GTP-binding nuclear protein Ran (ran) in Salmo salar

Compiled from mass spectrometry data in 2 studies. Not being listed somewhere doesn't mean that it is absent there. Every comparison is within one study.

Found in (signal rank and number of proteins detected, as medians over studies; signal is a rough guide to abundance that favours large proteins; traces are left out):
- pituitary gland  rank 180 of 9400 (1 study)
- cerebellum  rank 240 of 9300 (1 study)
- telencephalon  rank 380 of 9700 (1 study)
- optic tectum  rank 410 of 9400 (1 study)
- medulla oblongata  rank 460 of 9100 (1 study)
- skin mucus  rank 150 of 860 (1 study)